== Homo sapiens FLOT2 – Flotillin-2 (entries 1 to 286 of 1147) ==

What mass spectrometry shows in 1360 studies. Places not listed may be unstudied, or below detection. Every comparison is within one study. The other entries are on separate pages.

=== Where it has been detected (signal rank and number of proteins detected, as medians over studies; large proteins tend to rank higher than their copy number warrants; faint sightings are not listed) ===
* infected red blood cells (Plasmodium falciparum with Homo sapiens)  rank 52 of 1900 (1 study)
* iPSC-derived cardioids  rank 160 of 4600 (1 study)
* QH cells  rank 160 of 3500 (1 study)
* temporal artery  rank 190 of 4200 (1 study)
* cerebral thrombus  rank 68 of 530 (1 study)
* entorhinal cortex  rank 220 of 4800 (1 study)
* proximal tubular epithelial cells  rank 300 of 6400 (1 study)
* occipital artery  rank 240 of 4200 (1 study)
* cardiac microtissue  rank 250 of 3300 (1 study)
* RCC4 cells  rank 350 of 6300 (1 study)
* premotor cortex  rank 270 of 3700 (1 study)
* red blood cells  rank 110 of 490 (9 studies, middle half 80 to 160)
* blood neutrophils  rank 290 of 3500 (10 studies, middle half 230 to 450)
* mammary xenograft tumor (Homo sapiens with Mus musculus)  rank 440 of 8100 (1 study)
* neutrophils  rank 270 of 2900 (5 studies, 190 to 640)
* TT cells  rank 450 of 8100 (1 study)
* anterior lens capsule  rank 370 of 5500 (1 study)
* CA1 region of hippocampus  rank 370 of 5300 (1 study)
* iPSC-derived astrocytes (Homo sapiens with JC polyomavirus)  rank 470 of 7600 (1 study)
* reticulocytes  rank 190 of 1200 (1 study)
* prefrontal cortex  rank 410 of 5000 (2 studies, 400 to 410)
* perirhinal cortex  rank 410 of 4900 (1 study)
* valve interstitial cells  rank 510 of 7600 (1 study)
* saliva (microbial community with Homo sapiens)  rank 230 of 1400 (1 study)
* iris  rank 320 of 2800 (1 study)
* COR-L24 cells  rank 590 of 8500 (1 study)
* liver sinusoidal endothelial cells  rank 550 of 6800 (1 study)
* vertebra  rank 510 of 5700 (1 study)
* HFFF2 cells  rank 560 of 6700 (1 study)
* pericytes  rank 560 of 6500 (1 study)
* DKFZ-BT66 cells  rank 530 of 5700 (1 study)
* low-density neutrophils  rank 400 of 3200 (1 study)
* temporal cortex  rank 490 of 4800 (2 studies, 370 to 610)
* cervical squamous cell carcinoma cells  rank 570 of 6300 (1 study)
* SeAx cells  rank 420 of 3500 (1 study)
* adrenal medulla  rank 360 of 2400 (1 study)
* skin-derived mast cells  rank 470 of 4100 (1 study)
* pelvis  rank 550 of 5400 (1 study)
* sputum  rank 380 of 2600 (1 study)
* tumor  rank 600 of 6200 (1 study)
* skull  rank 490 of 4200 (2 studies, 440 to 550)
* retinal pigment epithelium  rank 640 of 7100 (1 study)
* myospheres  rank 380 of 2500 (1 study)
* NCI-H929 cells  rank 730 of 8500 (1 study)
* lentoid bodies  rank 750 of 8700 (1 study)
* blood  rank 250 of 950 (3 studies, 40 to 580)
* iPSC-derived microglia  rank 650 of 6500 (3 studies, 340 to 1000)
* Huh7 cells (Homo sapiens with MERS coronavirus)  rank 670 of 6900 (1 study)
* pheochromocytoma cells  rank 490 of 3600 (1 study)
* 1411H cells  rank 380 of 2100 (1 study)
* peripheral blood mononuclear cells  rank 640 of 5900 (5 studies, 380 to 1300)
* honeycomb cyst airway  rank 500 of 3500 (1 study)
* iPSC-derived cardiac cells  rank 690 of 6800 (1 study)
* middle temporal gyrus  rank 480 of 3200 (1 study)
* fibroblasts (Homo sapiens with Human betaherpesvirus 5)  rank 700 of 6900 (1 study)
* mesangial cells  rank 700 of 6800 (1 study)
* alveolar type 2 epithelial cells  rank 430 of 2600 (1 study)
* hippocampus  rank 550 of 4100 (4 studies, 360 to 810)
* differentiated neural progenitor cells  rank 660 of 5900 (1 study)
* astrocytes (Homo sapiens with Human immunodeficiency virus 1 with Severe acute respiratory syndrome coronavirus 2)  rank 650 of 5600 (1 study)
* PNT1A cells  rank 630 of 5300 (1 study)
* mural thrombus  rank 370 of 1700 (1 study)
* pancreatic neuroendocrine neoplasm  rank 740 of 7000 (1 study)
* osteoblasts  rank 750 of 7100 (1 study)
* blood platelets  rank 390 of 1900 (3 studies, 250 to 610)
* SU.86.86 cells  rank 800 of 7900 (1 study)
* iPSC-derived astrocytes  rank 740 of 6800 (4 studies, 360 to 1400)
* brain  rank 600 of 4500 (4 studies, 490 to 1000)
* iPSC-derived neural cells  rank 830 of 8300 (1 study)
* OE33 cells  rank 550 of 3700 (1 study)
* glioblastoma tumor  rank 510 of 3100 (1 study)
* MCF7-TR cells  rank 520 of 3100 (1 study)
* astrocytes (Homo sapiens with Severe acute respiratory syndrome coronavirus 2)  rank 700 of 5600 (1 study)
* HMC3 cells  rank 840 of 8100 (2 studies, 740 to 950)
* JJN-3 cells  rank 870 of 8400 (1 study)
* cardiac endothelial cells  rank 870 of 8400 (1 study)
* UT-7 cells  rank 730 of 5900 (1 study)
* TIG-3 cells  rank 780 of 6700 (1 study)
* Huh7 cells (Homo sapiens with SARS coronavirus)  rank 770 of 6500 (1 study)
* pelvis bone marrow  rank 710 of 5500 (1 study)
* small airway  rank 490 of 2600 (1 study)
* platelets  rank 550 of 3300 (6 studies, 410 to 720)
* hepatic stellate cells  rank 770 of 6400 (1 study)
* glomeruli  rank 600 of 3800 (2 studies, 530 to 670)
* Calu-3 cells  rank 850 of 7400 (2 studies, 540 to 1100)
* intervertebral disc (Homo sapiens with Mycobacterium tuberculosis)  rank 370 of 1400 (1 study)
* A549-hACE2 cells (Homo sapiens with Severe acute respiratory syndrome coronavirus 2)  rank 810 of 6700 (1 study)
* brain organoids (Homo sapiens with Oropouche virus)  rank 710 of 5200 (1 study)
* intervertebral disc  rank 370 of 1400 (1 study)
* femoral artery  rank 600 of 3600 (1 study)
* placenta barrier model  rank 830 of 7000 (1 study)
* A549-hACE2 cells  rank 810 of 6700 (1 study)
* KYSE-270 cells  rank 910 of 8300 (1 study)
* skin tumor  rank 810 of 6500 (1 study)
* hepatocyte-like cells  rank 580 of 3300 (1 study)
* pericytes (Homo sapiens with Human immunodeficiency virus 1 with Severe acute respiratory syndrome coronavirus 2)  rank 810 of 6500 (1 study)
* iPSC-derived macrophages  rank 740 of 5300 (3 studies, 610 to 840)
* 293T cells (Homo sapiens with Severe acute respiratory syndrome coronavirus 2)  rank 880 of 7600 (1 study)
* cerebral cortex  rank 760 of 5500 (5 studies, 470 to 3400)
* thrombus  rank 430 of 1800 (2 studies, 200 to 660)
* skull bone marrow  rank 680 of 4300 (1 study)
* thoracic aorta  rank 860 of 6800 (1 study)
* HEL92.1.7 cells  rank 800 of 5800 (1 study)
* LGG275 astrocytoma cells  rank 760 of 5300 (1 study)
* cancer-associated fibroblasts  rank 870 of 6700 (2 studies, 800 to 940)
* epithelium overlying fibroblastic foci  rank 530 of 2500 (1 study)
* CD4+ CAR-T cells  rank 760 of 5100 (1 study)
* chronic lymphocytic leukemia cells  rank 660 of 3800 (3 studies, 540 to 1200)
* CD4+ T cells  rank 930 of 7700 (3 studies, 890 to 2000)
* 3D bone model  rank 620 of 3300 (1 study)
* GSC456 glioblastoma stem cells  rank 890 of 7000 (1 study)
* endothelial cells  rank 710 of 4300 (1 study)
* VM-Cub-1 cells  rank 530 of 2400 (1 study)
* temporal lobe  rank 660 of 3800 (1 study)
* glioma stem cells  rank 910 of 7000 (3 studies, 440 to 950)
* pericytes (Homo sapiens with Severe acute respiratory syndrome coronavirus 2)  rank 880 of 6500 (1 study)
* sensorimotor cortex  rank 640 of 3200 (1 study)
* MRC-5 cells (Homo sapiens with Simian adenovirus Y25 with Severe acute respiratory syndrome coronavirus 2)  rank 860 of 5900 (1 study)
* Ewing sarcoma cells  rank 960 of 7300 (1 study)
* glioblastoma stem cells  rank 610 of 2900 (2 studies, 330 to 890)
* SKOV3-IP1 cells  rank 900 of 6300 (1 study)
* LNCaP AI cells  rank 940 of 6700 (1 study)
* iPSC-derived cardiomyocytes  rank 780 of 4600 (8 studies, middle half 630 to 930)
* ovarian clear cell carcinoma cells  rank 900 of 6100 (1 study)
* vertebra bone marrow  rank 850 of 5400 (1 study)
* CD34+ hematopoietic stem/progenitor cells  rank 970 of 7000 (1 study)
* iPSC-derived cardiomyocyte differentiation culture  rank 770 of 4400 (1 study)
* synovial membrane  rank 980 of 7000 (1 study)
* U251 cells  rank 870 of 5400 (3 studies, 640 to 1100)
* skin mast cells  rank 640 of 2900 (1 study)
* nasal mucosa  rank 750 of 4000 (1 study)
* blood outgrowth endothelial cells  rank 1100 of 8300 (1 study)
* C3A cells  rank 700 of 3400 (1 study)
* SUM159PT cells  rank 900 of 5600 (5 studies, 750 to 3300)
* neuroepithelial stem cells  rank 680 of 3200 (1 study)
* cerebellum  rank 740 of 3700 (5 studies, 500 to 1100)
* patient-derived tumoroids  rank 980 of 6600 (1 study)
* lens  rank 360 of 880 (2 studies, 220 to 500)
* CD8+ CAR-T cells  rank 970 of 6400 (1 study)
* neural stem cells  rank 1100 of 8400 (2 studies, 860 to 1400)
* WI-38 cells  rank 610 of 2500 (1 study)
* cortical organoids  rank 850 of 4900 (4 studies, 790 to 950)
* naive T cells  rank 900 of 5400 (1 study)
* adipose tissue mast cells  rank 670 of 3000 (1 study)
* Huh7 cells  rank 1000 of 7000 (12 studies, middle half 720 to 1400)
* MCF7 and T47D cells  rank 1100 of 7400 (1 study)
* monocytes (Homo sapiens with Zika virus)  rank 660 of 2800 (1 study)
* bone marrow reticulocytes  rank 520 of 1700 (1 study)
* HFE145 cells  rank 600 of 2400 (1 study)
* A549 cells (Homo sapiens with Simian adenovirus Y25 with Severe acute respiratory syndrome coronavirus 2)  rank 990 of 6400 (1 study)
* colon goblet cells  rank 1000 of 6800 (1 study)
* lymph node perfusate  rank 480 of 1500 (1 study)
* kidney tubulointerstitium  rank 1000 of 6800 (1 study)
* Calu-3 cells (Homo sapiens with Severe acute respiratory syndrome coronavirus 2)  rank 1100 of 7400 (4 studies, 720 to 1600)
* iPSC-derived retinal pigment epithelium  rank 1100 of 7600 (1 study)
* MDA-MB-231-LM2 cells  rank 950 of 5600 (1 study)
* peripheral blood AML blasts  rank 940 of 5500 (1 study)
* renal proximal tubular epithelial cells (Homo sapiens with BK polyomavirus)  rank 1100 of 7500 (1 study)
* kidney endothelial cells  rank 1200 of 8500 (1 study)
* H441 cells  rank 1100 of 7600 (3 studies, 430 to 1400)
* NCI-H1568 cells  rank 1100 of 7200 (1 study)
* Hs 578T cells  rank 980 of 5800 (1 study)
* VL-17A cells  rank 1000 of 6100 (1 study)
* SD-1 cells  rank 980 of 5700 (1 study)
* SW1710 cells  rank 650 of 2500 (1 study)
* SET-2 cells  rank 1000 of 5900 (1 study)
* stem cell-derived cerebral organoids  rank 970 of 5600 (1 study)
* Flp-In T-REx 293 cells  rank 1200 of 8300 (1 study)
* liver endothelial cells  rank 1200 of 8400 (1 study)
* HFFF-TERT fibroblasts (Homo sapiens with Human betaherpesvirus 5)  rank 1100 of 7000 (2 studies, 1000 to 1200)
* midbrain organoids  rank 1000 of 6300 (1 study)
* lung endothelial cells  rank 1200 of 8500 (1 study)
* brain endothelial cells  rank 1200 of 8500 (1 study)
* embryoid bodies  rank 1100 of 7200 (1 study)
* kidney  rank 830 of 3900 (5 studies, 690 to 1400)
* ARPE-19 cells  rank 1100 of 6600 (2 studies, 500 to 1700)
* HBLAK cells  rank 660 of 2400 (1 study)
* mobilized peripheral blood CD34+ cells  rank 1200 of 8300 (1 study)
* liver spheroids  rank 810 of 3700 (2 studies, 690 to 940)
* iPSC-derived neuronal cells  rank 1200 of 7600 (1 study)
* HFF-1 cells (Homo sapiens with Human betaherpesvirus 5)  rank 950 of 5100 (1 study)
* medulloblastoma tumor  rank 1200 of 8300 (1 study)
* renal proximal tubular epithelial cells  rank 1200 of 7500 (1 study)
* IMR-90 cells  rank 1200 of 7500 (1 study)
* HEK293T cells (Homo sapiens with Severe acute respiratory syndrome coronavirus 2)  rank 980 of 5200 (1 study)
* A549-ACE2 cells (Homo sapiens with Severe acute respiratory syndrome-related coronavirus)  rank 1000 of 5700 (1 study)
* microglia  rank 1200 of 7200 (1 study)
* Hep3B2.1-7 cells  rank 1100 of 6600 (1 study)
* melanoma  rank 1200 of 7300 (3 studies, 1100 to 2300)
* brainstem  rank 870 of 4000 (1 study)
* HSMM-C3 cells  rank 890 of 4100 (1 study)
* brain microvascular endothelial cells  rank 970 of 4900 (5 studies, 860 to 1500)
* A549-ACE2 cells  rank 1000 of 5700 (3 studies, 480 to 2000)
* ovarian carcinoma  rank 920 of 4400 (1 study)
* A549-ACE2 cells (Homo sapiens with Severe acute respiratory syndrome coronavirus 2)  rank 1000 of 5700 (3 studies, 550 to 2000)
* placental villi (Homo sapiens with Zika virus)  rank 790 of 3200 (1 study)
* Burkitt lymphoma tumor  rank 970 of 4900 (1 study)
* endothelial colony forming cells  rank 1300 of 8300 (1 study)
* pancreatic cancer cells  rank 1100 of 6300 (3 studies, 1000 to 1600)
* LM2 cells  rank 1200 of 7400 (1 study)
* metastatic tumor  rank 640 of 2100 (1 study)
* medulloblastoma  rank 1200 of 7700 (2 studies, 1200 to 1300)
* left ventricle myocardium  rank 730 of 2700 (1 study)
* HFFF-TERT fibroblasts (Homo sapiens with human cytomegalovirus)  rank 1100 of 5800 (1 study)
* peripheral nerve  rank 300 of 450 (1 study)
* brain parenchyma  rank 340 of 570 (1 study)
* SH-SY5Y cells  rank 1200 of 7100 (15 studies, middle half 1000 to 1400)
* T2 cells  rank 990 of 4700 (1 study)
* CD4+CCR6+ T cells  rank 1000 of 5000 (1 study)
* A549 cells (Homo sapiens with Human adenovirus C serotype 5)  rank 1100 of 5600 (1 study)
* glomerulus  rank 620 of 1800 (4 studies, 580 to 790)
* bone marrow mesenchymal stem cells  rank 1100 of 5500 (2 studies, 830 to 1300)
* acute myeloid leukemia cells  rank 950 of 4300 (1 study)
* frontal cortex  rank 860 of 3500 (6 studies, 480 to 1300)
* SK-OV-3 cells  rank 960 of 4400 (4 studies, 670 to 1800)
* kidney tubules  rank 1000 of 5000 (1 study)
* coronary artery smooth muscle cells  rank 870 of 3600 (2 studies, 830 to 920)
* synovial fibroblasts  rank 1100 of 6000 (1 study)
* HAP1 cells  rank 1200 of 7000 (12 studies, middle half 1100 to 1900)
* umbilical vein endothelial cells  rank 1100 of 5400 (5 studies, 260 to 1500)
* memory T cells  rank 1100 of 5500 (1 study)
* OCI-AML3 cells  rank 970 of 4300 (3 studies, 690 to 1300)
* 1BR3-hTERT cells  rank 1300 of 7400 (1 study)
* peripheral blood leukemia cells  rank 1100 of 5600 (3 studies, 980 to 1300)
* astrocytes  rank 1000 of 4800 (2 studies, 610 to 1400)
* OCI-AML2 cells  rank 1100 of 5200 (2 studies, 880 to 1300)
* gingival fibroblasts (Homo sapiens with Human alphaherpesvirus 1)  rank 1100 of 5200 (1 study)
* NB1 cells  rank 1400 of 8300 (2 studies)
* giant cell tumor of bone cells  rank 1200 of 7000 (1 study)
* RH36 cells  rank 970 of 4300 (1 study)
* A549 cells (Homo sapiens with Influenza A virus)  rank 1200 of 7100 (4 studies, 500 to 1400)
* H460 cells  rank 1200 of 6500 (1 study)
* thyroid gland  rank 960 of 4100 (2 studies, 690 to 1200)
* N/TERT-1 keratinocytes  rank 1200 of 6900 (1 study)
* adrenal gland  rank 1200 of 6300 (3 studies, 1000 to 1300)
* breast  rank 1100 of 5900 (3 studies, 860 to 1200)
* organotypic epidermis  rank 1200 of 6700 (1 study)
* hCMEC/D3 cells  rank 1100 of 5500 (2 studies, 580 to 1600)
* Mono-Mac-6 cells  rank 1200 of 6000 (1 study)
* HaCaT cells (Homo sapiens with Human alphaherpesvirus 1)  rank 1100 of 5800 (1 study)
* aortic endothelial cells  rank 1200 of 6100 (2 studies)
* VCaP cells  rank 1200 of 6300 (2 studies, 1000 to 1400)
* HLE-B3 cells  rank 1000 of 4600 (1 study)
* gingival crevicular fluid (Homo sapiens with microbial community)  rank 750 of 2500 (1 study)
* mitral valve  rank 820 of 3000 (1 study)
* craniopharyngioma  rank 910 of 3600 (1 study)
* placental villi  rank 870 of 3200 (1 study)
* iPS cells  rank 880 of 3400 (5 studies, 740 to 2000)
* Caco-2 cells (Homo sapiens with Severe acute respiratory syndrome coronavirus 2)  rank 1100 of 5100 (4 studies, 940 to 1800)
* SKM-1 cells  rank 1200 of 6000 (1 study)
* Patu-T cells  rank 810 of 2800 (1 study)
* MKL-1 cells (Homo sapiens with Merkel cell polyomavirus)  rank 970 of 3900 (1 study)
* Expi293F cells  rank 900 of 3400 (1 study)
* A549 cells  rank 1200 of 6300 (28 studies, middle half 1000 to 1400)
* pancreatic tumor epithelium  rank 870 of 3200 (1 study)
* HFFF-TERT fibroblasts (Homo sapiens with Vaccinia virus)  rank 1300 of 6900 (2 studies, 920 to 1700)
* HFFF2 cells (Homo sapiens with Human betaherpesvirus 5)  rank 1300 of 6800 (1 study)
* olfactory neuroepithelial cells  rank 840 of 2900 (1 study)
* Mast97 cells  rank 1500 of 8700 (1 study)
* leukemic stem/progenitor cells  rank 1400 of 7800 (1 study)
* cerebellar cortex  rank 600 of 1500 (1 study)
* bile duct  rank 1100 of 4600 (1 study)
* THP-1 macrophages (Homo sapiens with Vaccinia virus)  rank 1300 of 7200 (1 study)
* CHME3 cells  rank 970 of 3800 (1 study)
* SK-N-SH cells  rank 910 of 3300 (1 study)
* LX-2 cells  rank 1400 of 7300 (2 studies, 560 to 2100)
* head and neck squamous cell carcinoma tumor  rank 1500 of 9200 (1 study)
* LS180 cells  rank 1700 of 11000 (1 study)
* parietal cortex  rank 970 of 3700 (1 study)
* Tig120 fibroblasts  rank 940 of 3500 (1 study)
* uterosacral ligament  rank 470 of 870 (1 study)
* U1 cells (Homo sapiens with Human immunodeficiency virus 1)  rank 1300 of 6400 (1 study)
* Capan-2 cells  rank 1100 of 4900 (1 study)
* A1847 cells  rank 1100 of 4400 (1 study)
* left atrium  rank 1200 of 5300 (1 study)
* HUVEC  rank 1300 of 6500 (5 studies, 870 to 2000)
* low-grade serous ovarian carcinoma cell lines  rank 1200 of 5500 (1 study)
* prostate cancer organoids  rank 1400 of 7100 (1 study)
* tumor pericytes  rank 1200 of 5600 (1 study)
* induced pluripotent stem cells  rank 1400 of 7300 (18 studies, middle half 1100 to 1700)
* visceral adipose tissue  rank 770 of 2300 (3 studies, 720 to 1100)
* LM3 cells  rank 1200 of 5300 (1 study)
* skin organoid epidermis  rank 1400 of 7100 (1 study)
* iPSC-derived neurons  rank 1300 of 6800 (6 studies, 630 to 1900)
* brown adipocytes  rank 900 of 3100 (1 study)
* myocardium  rank 870 of 2800 (1 study)